Title: Ribonuclease 4 (RNASE4), Felis catus

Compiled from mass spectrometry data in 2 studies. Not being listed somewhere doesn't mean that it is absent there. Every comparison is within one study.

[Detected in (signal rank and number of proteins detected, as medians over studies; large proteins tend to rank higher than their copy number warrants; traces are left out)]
• blood serum — #260 of 1600 (1 study)
• renal medulla — #660 of 2400 (1 study)
• renal cortex — #750 of 2600 (1 study)